PE-Cer 18:1;O2/16:0

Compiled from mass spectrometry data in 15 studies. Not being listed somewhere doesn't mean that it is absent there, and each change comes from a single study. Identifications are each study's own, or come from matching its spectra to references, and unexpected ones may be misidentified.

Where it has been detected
• blood plasma (Homo sapiens); 9 studies
• MDCK cells (Canis lupus familiaris); 1 study
• fallopian tube epithelial cells (Homo sapiens); 1 study
• ovarian cancer cells (Homo sapiens); 1 study
• blood serum (Mus musculus); 1 study
• cultured kidney cells (Mus musculus); 1 study
• proximal small intestine contents (Mus musculus); 1 study
• mid small intestine contents (Mus musculus); 1 study
• distal small intestine contents (Mus musculus); 1 study
• pancreatic tumor cancer cells (Mus musculus); 1 study
• blood plasma (Rattus norvegicus); 1 study